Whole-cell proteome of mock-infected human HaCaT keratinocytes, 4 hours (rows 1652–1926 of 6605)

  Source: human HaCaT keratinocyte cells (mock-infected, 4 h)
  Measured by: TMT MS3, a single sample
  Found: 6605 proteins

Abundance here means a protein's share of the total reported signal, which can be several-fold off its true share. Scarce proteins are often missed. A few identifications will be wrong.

| rank | gene | name | share (%) |
| --- | --- | --- | --- |
| 1652 | ITGA3 | Integrin alpha-3 | 0.016 |
| 1653 | AKR1B1 | Aldo-keto reductase family 1 member B1 | 0.016 |
| 1654 | PSMD14 | 26S proteasome non-ATPase regulatory subunit 14 | 0.016 |
| 1655 | PUM1 | Pumilio homolog 1 | 0.016 |
| 1656 | HOOK1 | Protein Hook homolog 1 | 0.016 |
| 1657 | FAM111A | Serine protease FAM111A | 0.016 |
| 1658 | C1QBP | Complement component 1 Q subcomponent-binding protein, mitochondrial | 0.016 |
| 1659 | TNC | Tenascin | 0.016 |
| 1660 | KPNA3 | Importin subunit alpha-4 | 0.016 |
| 1661 | BRD4 | Bromodomain-containing protein 4 | 0.016 |
| 1662 | RAD21 | Double-strand-break repair protein rad21 homolog | 0.016 |
| 1663 | GALNT5 | Polypeptide N-acetylgalactosaminyltransferase 5 | 0.016 |
| 1664 | SEPTIN8 | Septin-8 | 0.016 |
| 1665 | BLVRB | Flavin reductase (NADPH) | 0.016 |
| 1666 | ARHGEF7 | Rho guanine nucleotide exchange factor 7 | 0.016 |
| 1667 | CUL5 | Cullin-5 | 0.016 |
| 1668 | LEMD3 | Inner nuclear membrane protein Man1 | 0.016 |
| 1669 | PAPSS1 | Bifunctional 3'-phosphoadenosine 5'-phosphosulfate synthase 1 | 0.016 |
| 1670 | HEATR5B | HEAT repeat-containing protein 5B | 0.016 |
| 1671 | MRPS9 | Small ribosomal subunit protein uS9m | 0.016 |
| 1672 | PWP2 | Periodic tryptophan protein 2 homolog | 0.016 |
| 1673 | GOLM1 | Golgi membrane protein 1 | 0.016 |
| 1674 | PDCD5 | Programmed cell death protein 5 | 0.016 |
| 1675 | NHSL1 | NHS-like protein 1 | 0.016 |
| 1676 | EXOC8 | Exocyst complex component 8 | 0.016 |
| 1677 | NDUFS1 | NADH-ubiquinone oxidoreductase 75 kDa subunit, mitochondrial | 0.016 |
| 1678 | NBAS | NBAS subunit of NRZ tethering complex | 0.016 |
| 1679 | ST14 | Suppressor of tumorigenicity 14 protein | 0.016 |
| 1680 | NRDC | Nardilysin | 0.016 |
| 1681 | ADAM17 | Disintegrin and metalloproteinase domain-containing protein 17 | 0.016 |
| 1682 | PGM3 | Phosphoacetylglucosamine mutase | 0.016 |
| 1683 | WDR43 | WD repeat-containing protein 43 | 0.016 |
| 1684 | FXR1 | RNA-binding protein FXR1 | 0.016 |
| 1685 | NUP37 | Nucleoporin Nup37 | 0.016 |
| 1686 | ARL3 | ADP-ribosylation factor-like protein 3 | 0.016 |
| 1687 | HK2 | Hexokinase-2 | 0.016 |
| 1688 | SF3A3 | Splicing factor 3A subunit 3 | 0.016 |
| 1689 | RPL27A | Large ribosomal subunit protein uL15 | 0.016 |
| 1690 | EXOC5 | Exocyst complex component 5 | 0.016 |
| 1691 | MIPEP | Mitochondrial intermediate peptidase | 0.016 |
| 1692 | KIF3B | Kinesin-like protein KIF3B | 0.016 |
| 1693 | ECT2 | Protein ECT2 | 0.016 |
| 1694 | ITCH | E3 ubiquitin-protein ligase Itchy homolog | 0.016 |
| 1695 | SRSF9 | Serine/arginine-rich splicing factor 9 | 0.016 |
| 1696 | FAM3C | Protein FAM3C | 0.016 |
| 1697 | EXOC1 | Exocyst complex component 1 | 0.016 |
| 1698 | S100A16 | Protein S100-A16 | 0.016 |
| 1699 | DARS2 | Aspartate--tRNA ligase, mitochondrial | 0.016 |
| 1700 | S100A14 | Protein S100-A14 | 0.016 |
| 1701 | HMGN1 | Non-histone chromosomal protein HMG-14 | 0.016 |
| 1702 | PPP1R18 | Phostensin | 0.016 |
| 1703 | FDXR | NADPH:adrenodoxin oxidoreductase, mitochondrial | 0.016 |
| 1704 | GTF2F2 | General transcription factor IIF subunit 2 | 0.016 |
| 1705 | ATF7IP | Activating transcription factor 7-interacting protein 1 | 0.016 |
| 1706 | TRAF2 | TNF receptor-associated factor 2 | 0.016 |
| 1707 | DDX31 | ATP-dependent DNA helicase DDX31 | 0.016 |
| 1708 | NR3C1 | Glucocorticoid receptor | 0.016 |
| 1709 | PSTPIP2 | Proline-serine-threonine phosphatase-interacting protein 2 | 0.016 |
| 1710 | CRKL | Crk-like protein | 0.016 |
| 1711 | SH3BP4 | SH3 domain-binding protein 4 | 0.016 |
| 1712 | AIP | AH receptor-interacting protein | 0.016 |
| 1713 | TBL3 | Transducin beta-like protein 3 | 0.016 |
| 1714 | DDX41 | Probable ATP-dependent RNA helicase DDX41 | 0.016 |
| 1715 | CHD2 | Chromodomain-helicase-DNA-binding protein 2 | 0.016 |
| 1716 | RBBP5 | Retinoblastoma-binding protein 5 | 0.016 |
| 1717 | RUFY1 | RUN and FYVE domain-containing protein 1 | 0.016 |
| 1718 | PFKFB2 | 6-phosphofructo-2-kinase/fructose-2,6-bisphosphatase 2 | 0.016 |
| 1719 | STAM | Signal transducing adapter molecule 1 | 0.016 |
| 1720 | TSNAX | Translin-associated protein X | 0.015 |
| 1721 | UBE2L3 | Ubiquitin-conjugating enzyme E2 L3 | 0.015 |
| 1722 | EIF2D | Eukaryotic translation initiation factor 2D | 0.015 |
| 1723 | GNPNAT1 | Glucosamine 6-phosphate N-acetyltransferase | 0.015 |
| 1724 | DSC2 | Desmocollin-2 | 0.015 |
| 1725 | IPO9 | Importin-9 | 0.015 |
| 1726 | PRPSAP1 | Phosphoribosyl pyrophosphate synthase-associated protein 1 | 0.015 |
| 1727 | CBX1 | Chromobox protein homolog 1 | 0.015 |
| 1728 | GOT1 | Aspartate aminotransferase, cytoplasmic | 0.015 |
| 1729 | MAOA | Amine oxidase [flavin-containing] A | 0.015 |
| 1730 | SAAL1 | Protein SAAL1 | 0.015 |
| 1731 | CCDC47 | PAT complex subunit CCDC47 | 0.015 |
| 1732 | TM9SF2 | Transmembrane 9 superfamily member 2 | 0.015 |
| 1733 | ADAM10 | Disintegrin and metalloproteinase domain-containing protein 10 | 0.015 |
| 1734 | UTP18 | U3 small nucleolar RNA-associated protein 18 homolog | 0.015 |
| 1735 | SQSTM1 | Sequestosome-1 | 0.015 |
| 1736 | SNX5 | Sorting nexin-5 | 0.015 |
| 1737 | YME1L1 | ATP-dependent zinc metalloprotease YME1L1 | 0.015 |
| 1738 | NVL | Nuclear valosin-containing protein-like | 0.015 |
| 1739 | ILKAP | Integrin-linked kinase-associated serine/threonine phosphatase 2C | 0.015 |
| 1740 | MRPL11 | Large ribosomal subunit protein uL11m | 0.015 |
| 1741 | PDIA6 | Protein disulfide-isomerase A6 | 0.015 |
| 1742 | EFHD2 | EF-hand domain-containing protein D2 | 0.015 |
| 1743 | PPP1R8 | Nuclear inhibitor of protein phosphatase 1 | 0.015 |
| 1744 | IWS1 | Protein IWS1 homolog | 0.015 |
| 1745 | AFG2A | ATPase family gene 2 protein homolog A | 0.015 |
| 1746 | NCBP1 | Nuclear cap-binding protein subunit 1 | 0.015 |
| 1747 | TATDN1 | Deoxyribonuclease TATDN1 | 0.015 |
| 1748 | NSA2 | Ribosome biogenesis protein NSA2 homolog | 0.015 |
| 1749 | PRDX4 | Peroxiredoxin-4 | 0.015 |
| 1750 | SERPINB7 | Serpin B7 | 0.015 |
| 1751 | MIDEAS | Mitotic deacetylase-associated SANT domain protein | 0.015 |
| 1752 | NCOR1 | Nuclear receptor corepressor 1 | 0.015 |
| 1753 | MTR | Methionine synthase | 0.015 |
| 1754 | MLKL | Mixed lineage kinase domain-like protein | 0.015 |
| 1755 | ANKRD17 | Ankyrin repeat domain-containing protein 17 | 0.015 |
| 1756 | CPOX | Oxygen-dependent coproporphyrinogen-III oxidase, mitochondrial | 0.015 |
| 1757 | EIF2AK2 | Interferon-induced, double-stranded RNA-activated protein kinase | 0.015 |
| 1758 | SETD2 | Histone-lysine N-methyltransferase SETD2 | 0.015 |
| 1759 | HM13 | Signal peptide peptidase | 0.015 |
| 1760 | CDK5RAP2 | CDK5 regulatory subunit-associated protein 2 | 0.015 |
| 1761 | NOP16 | Nucleolar protein 16 | 0.015 |
| 1762 | CHCHD3 | MICOS complex subunit MIC19 | 0.015 |
| 1763 | NT5C2 | Cytosolic purine 5'-nucleotidase | 0.015 |
| 1764 | ZC3H13 | Zinc finger CCCH domain-containing protein 13 | 0.015 |
| 1765 | DTYMK | Thymidylate kinase | 0.015 |
| 1766 | CLPX | ATP-dependent clpX-like chaperone, mitochondrial | 0.015 |
| 1767 | ATP6V1H | V-type proton ATPase subunit H | 0.015 |
| 1768 | EPCAM | Epithelial cell adhesion molecule | 0.015 |
| 1769 | CRNKL1 | Crooked neck-like protein 1 | 0.015 |
| 1770 | UBAP2 | Ubiquitin-associated protein 2 | 0.015 |
| 1771 | TAOK3 | Serine/threonine-protein kinase TAO3 | 0.015 |
| 1772 | SETD3 | Actin-histidine N-methyltransferase | 0.015 |
| 1773 | PLOD1 | Procollagen-lysine,2-oxoglutarate 5-dioxygenase 1 | 0.015 |
| 1774 | CUL1 | Cullin-1 | 0.015 |
| 1775 | PATL1 | Protein PAT1 homolog 1 | 0.015 |
| 1776 | RFC4 | Replication factor C subunit 4 | 0.015 |
| 1777 | WDR11 | WD repeat-containing protein 11 | 0.015 |
| 1778 | BTAF1 | TATA-binding protein-associated factor 172 | 0.015 |
| 1779 | TTC27 | Tetratricopeptide repeat protein 27 | 0.015 |
| 1780 | NOB1 | RNA-binding protein NOB1 | 0.015 |
| 1781 | EIF3K | Eukaryotic translation initiation factor 3 subunit K | 0.015 |
| 1782 | MRPL15 | Large ribosomal subunit protein uL15m | 0.015 |
| 1783 | KIF1B | Kinesin-like protein KIF1B | 0.015 |
| 1784 | TWF2 | Twinfilin-2 | 0.015 |
| 1785 | PELP1 | Proline-, glutamic acid- and leucine-rich protein 1 | 0.015 |
| 1786 | TBCA | Tubulin-specific chaperone A | 0.015 |
| 1787 | CEP78 | Centrosomal protein of 78 kDa | 0.015 |
| 1788 | MRTO4 | mRNA turnover protein 4 homolog | 0.015 |
| 1789 | SNCG | Gamma-synuclein | 0.015 |
| 1790 | FOXK1 | Forkhead box protein K1 | 0.015 |
| 1791 | CHD9 | Chromodomain-helicase-DNA-binding protein 9 | 0.015 |
| 1792 | ARPC5 | Actin-related protein 2/3 complex subunit 5 | 0.015 |
| 1793 | ARHGAP5 | Rho GTPase-activating protein 5 | 0.015 |
| 1794 | ARHGAP21 | Rho GTPase-activating protein 21 | 0.015 |
| 1795 | FHOD1 | FH1/FH2 domain-containing protein 1 | 0.015 |
| 1796 | KMT2D | Histone-lysine N-methyltransferase 2D | 0.015 |
| 1797 | GATD3 | Glutamine amidotransferase-like class 1 domain-containing protein 3, mitochondrial | 0.015 |
| 1798 | RPL7L1 | Ribosomal protein uL30-like | 0.015 |
| 1799 | ENAH | Protein enabled homolog | 0.015 |
| 1800 | ESF1 | ESF1 homolog | 0.015 |
| 1801 | TDRD7 | Tudor domain-containing protein 7 | 0.015 |
| 1802 | DAP3 | Small ribosomal subunit protein mS29 | 0.015 |
| 1803 | ESRP1 | Epithelial splicing regulatory protein 1 | 0.015 |
| 1804 | CORO7 | Coronin-7 | 0.015 |
| 1805 | CLSPN | Claspin | 0.015 |
| 1806 | MAPRE2 | Microtubule-associated protein RP/EB family member 2 | 0.015 |
| 1807 | EXOSC8 | Exosome complex component RRP43 | 0.015 |
| 1808 | INTS3 | Integrator complex subunit 3 | 0.015 |
| 1809 | CHEK1 | Serine/threonine-protein kinase Chk1 | 0.015 |
| 1810 | HDGFL2 | Hepatoma-derived growth factor-related protein 2 | 0.015 |
| 1811 | REEP5 | Receptor expression-enhancing protein 5 | 0.015 |
| 1812 | PI4KA | Phosphatidylinositol 4-kinase alpha | 0.015 |
| 1813 | BOP1 | Ribosome biogenesis protein BOP1 | 0.015 |
| 1814 | CSRP1 | Cysteine and glycine-rich protein 1 | 0.015 |
| 1815 | BLVRA | Biliverdin reductase A | 0.015 |
| 1816 | SCAF4 | SR-related and CTD-associated factor 4 | 0.015 |
| 1817 | PSMD6 | 26S proteasome non-ATPase regulatory subunit 6 | 0.015 |
| 1818 | PPP4R3A | Serine/threonine-protein phosphatase 4 regulatory subunit 3A | 0.015 |
| 1819 | FKBP9 | Peptidyl-prolyl cis-trans isomerase FKBP9 | 0.015 |
| 1820 | ESD | S-formylglutathione hydrolase | 0.015 |
| 1821 | FAM114A2 | Protein FAM114A2 | 0.015 |
| 1822 | CPT2 | Carnitine O-palmitoyltransferase 2, mitochondrial | 0.015 |
| 1823 | HMGN2 | Non-histone chromosomal protein HMG-17 | 0.015 |
| 1824 | COPS4 | COP9 signalosome complex subunit 4 | 0.015 |
| 1825 | CPSF7 | Cleavage and polyadenylation specificity factor subunit 7 | 0.015 |
| 1826 | HNRNPA0 | Heterogeneous nuclear ribonucleoprotein A0 | 0.015 |
| 1827 | FOXRED1 | FAD-dependent oxidoreductase domain-containing protein 1 | 0.015 |
| 1828 | TRIM56 | E3 ubiquitin-protein ligase TRIM56 | 0.015 |
| 1829 | FKBP15 | FK506-binding protein 15 | 0.015 |
| 1830 | FAM98B | Protein FAM98B | 0.014 |
| 1831 | SERPINB8 | Serpin B8 | 0.014 |
| 1832 | TASOR2 | Protein TASOR 2 | 0.014 |
| 1833 | GHITM | Growth hormone-inducible transmembrane protein | 0.014 |
| 1834 | PPIG | Peptidyl-prolyl cis-trans isomerase G | 0.014 |
| 1835 | GTF2E1 | General transcription factor IIE subunit 1 | 0.014 |
| 1836 | COA7 | Cytochrome c oxidase assembly factor 7 | 0.014 |
| 1837 | EZH2 | Histone-lysine N-methyltransferase EZH2 | 0.014 |
| 1838 | CORO1B | Coronin-1B | 0.014 |
| 1839 | CRIP1 | Cysteine-rich protein 1 | 0.014 |
| 1840 | MGA | MAX gene-associated protein | 0.014 |
| 1841 | IDH2 | Isocitrate dehydrogenase [NADP], mitochondrial | 0.014 |
| 1842 | RPS26 | Small ribosomal subunit protein eS26 | 0.014 |
| 1843 | YTHDF3 | YTH domain-containing family protein 3 | 0.014 |
| 1844 | RRP15 | RRP15-like protein | 0.014 |
| 1845 | ESS2 | Splicing factor ESS-2 homolog | 0.014 |
| 1846 | GNL1 | Guanine nucleotide-binding protein-like 1 | 0.014 |
| 1847 | RPS21 | Small ribosomal subunit protein eS21 | 0.014 |
| 1848 | PRPSAP2 | Phosphoribosyl pyrophosphate synthase-associated protein 2 | 0.014 |
| 1849 | PPP2R5D | Serine/threonine-protein phosphatase 2A 56 kDa regulatory subunit delta isoform | 0.014 |
| 1850 | SYAP1 | Synapse-associated protein 1 | 0.014 |
| 1851 | GET3 | ATPase GET3 | 0.014 |
| 1852 | MAP2K1 | Dual specificity mitogen-activated protein kinase kinase 1 | 0.014 |
| 1853 | ACBD3 | Golgi resident protein GCP60 | 0.014 |
| 1854 | RPS29 | Small ribosomal subunit protein uS14 | 0.014 |
| 1855 | UBE2C | Ubiquitin-conjugating enzyme E2 C | 0.014 |
| 1856 | ARHGAP35 | Rho GTPase-activating protein 35 | 0.014 |
| 1857 | VRK1 | Serine/threonine-protein kinase VRK1 | 0.014 |
| 1858 | PTPN13 | Tyrosine-protein phosphatase non-receptor type 13 | 0.014 |
| 1859 | CUL4A | Cullin-4A | 0.014 |
| 1860 | RSBN1L | Lysine-specific demethylase RSBN1L | 0.014 |
| 1861 | POLR1B | DNA-directed RNA polymerase I subunit RPA2 | 0.014 |
| 1862 | NOC2L | Nucleolar complex protein 2 homolog | 0.014 |
| 1863 | NSMCE3 | Non-structural maintenance of chromosomes element 3 homolog | 0.014 |
| 1864 | PRORP | Mitochondrial ribonuclease P catalytic subunit | 0.014 |
| 1865 | DNAAF10 | Dynein axonemal assembly factor 10 | 0.014 |
| 1866 | HMGB2 | High mobility group protein B2 | 0.014 |
| 1867 | FASTKD2 | FAST kinase domain-containing protein 2, mitochondrial | 0.014 |
| 1868 | SREK1 | Splicing regulatory glutamine/lysine-rich protein 1 | 0.014 |
| 1869 | RBM27 | RNA-binding protein 27 | 0.014 |
| 1870 | FTO | Alpha-ketoglutarate-dependent dioxygenase FTO | 0.014 |
| 1871 | CDC23 | Cell division cycle protein 23 homolog | 0.014 |
| 1872 | RNF214 | RING finger protein 214 | 0.014 |
| 1873 | MAGED2 | Melanoma-associated antigen D2 | 0.014 |
| 1874 | ATG3 | Ubiquitin-like-conjugating enzyme ATG3 | 0.014 |
| 1875 | N4BP1 | NEDD4-binding protein 1 | 0.014 |
| 1876 | DHX8 | ATP-dependent RNA helicase DHX8 | 0.014 |
| 1877 | RBM34 | RNA-binding protein 34 | 0.014 |
| 1878 | QRSL1 | Glutamyl-tRNA(Gln) amidotransferase subunit A, mitochondrial | 0.014 |
| 1879 | ARHGEF5 | Rho guanine nucleotide exchange factor 5 | 0.014 |
| 1880 | PPWD1 | Peptidylprolyl isomerase domain and WD repeat-containing protein 1 | 0.014 |
| 1881 | YTHDC2 | 3'-5' RNA helicase YTHDC2 | 0.014 |
| 1882 | UBE3A | Ubiquitin-protein ligase E3A | 0.014 |
| 1883 | TUBA4A | Tubulin alpha-4A chain | 0.014 |
| 1884 | RBM17 | Splicing factor 45 | 0.014 |
| 1885 | SLC25A12 | Electrogenic aspartate/glutamate antiporter SLC25A12, mitochondrial | 0.014 |
| 1886 | COPS6 | COP9 signalosome complex subunit 6 | 0.014 |
| 1887 | AFTPH | Aftiphilin | 0.014 |
| 1888 | SLX9 | Ribosome biogenesis protein SLX9 homolog | 0.014 |
| 1889 | EIF2B3 | Translation initiation factor eIF2B subunit gamma | 0.014 |
| 1890 | LIN7C | Protein lin-7 homolog C | 0.014 |
| 1891 | SLIRP | SRA stem-loop-interacting RNA-binding protein, mitochondrial | 0.014 |
| 1892 | AGK | Acylglycerol kinase, mitochondrial | 0.014 |
| 1893 | PMS2 | Mismatch repair endonuclease PMS2 | 0.014 |
| 1894 | EDRF1 | Erythroid differentiation-related factor 1 | 0.014 |
| 1895 | TIMMDC1 | Complex I assembly factor TIMMDC1, mitochondrial | 0.014 |
| 1896 | PRKAR2A | cAMP-dependent protein kinase type II-alpha regulatory subunit | 0.014 |
| 1897 | ALG5 | Dolichyl-phosphate beta-glucosyltransferase | 0.014 |
| 1898 | DCTN2 | Dynactin subunit 2 | 0.014 |
| 1899 | APRT | Adenine phosphoribosyltransferase | 0.014 |
| 1900 | RAD18 | E3 ubiquitin-protein ligase RAD18 | 0.014 |
| 1901 | ERH | Enhancer of rudimentary homolog | 0.014 |
| 1902 | EIF4H | Eukaryotic translation initiation factor 4H | 0.014 |
| 1903 | FAM111B | Serine protease FAM111B | 0.014 |
| 1904 | ACSL4 | Long-chain-fatty-acid--CoA ligase 4 | 0.014 |
| 1905 | ATXN2 | Ataxin-2 | 0.014 |
| 1906 | CLPB | Mitochondrial disaggregase | 0.014 |
| 1907 | ALDOC | Fructose-bisphosphate aldolase C | 0.014 |
| 1908 | AAR2 | Protein AAR2 homolog | 0.014 |
| 1909 | GRB2 | Growth factor receptor-bound protein 2 | 0.014 |
| 1910 | MRPL48 | Large ribosomal subunit protein mL48 | 0.014 |
| 1911 | S100A2 | Protein S100-A2 | 0.014 |
| 1912 | HOMER3 | Homer protein homolog 3 | 0.014 |
| 1913 | STAT3 | Signal transducer and activator of transcription 3 | 0.014 |
| 1914 | VBP1 | Prefoldin subunit 3 | 0.014 |
| 1915 | EML2 | Echinoderm microtubule-associated protein-like 2 | 0.014 |
| 1916 | RABEP1 | Rab GTPase-binding effector protein 1 | 0.014 |
| 1917 | PSMD5 | 26S proteasome non-ATPase regulatory subunit 5 | 0.014 |
| 1918 | HMCES | Abasic site processing protein HMCES | 0.014 |
| 1919 | BTF3L4 | Transcription factor BTF3 homolog 4 | 0.014 |
| 1920 | TK1 | Thymidine kinase, cytosolic | 0.014 |
| 1921 | PTPN23 | Tyrosine-protein phosphatase non-receptor type 23 | 0.014 |
| 1922 | PGLS | 6-phosphogluconolactonase | 0.014 |
| 1923 | CSTB | Cystatin-B | 0.014 |
| 1924 | C19orf53 | Leydig cell tumor 10 kDa protein homolog | 0.014 |
| 1925 | MARK3 | MAP/microtubule affinity-regulating kinase 3 | 0.014 |
| 1926 | S100A6 | Protein S100-A6 | 0.014 |